**LOC100819759, Glycine-rich protein, Glycine max**

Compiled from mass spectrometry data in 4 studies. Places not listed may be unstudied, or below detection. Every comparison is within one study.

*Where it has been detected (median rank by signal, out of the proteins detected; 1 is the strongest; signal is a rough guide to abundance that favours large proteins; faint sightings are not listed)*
alternative protein food [no. 1900 of 4300 (1 study)]
root [no. 2500 of 5500 (1 study)]
seed [no. 2200 of 3500 (1 study)]
leaf [no. 3900 of 7200 (1 study)]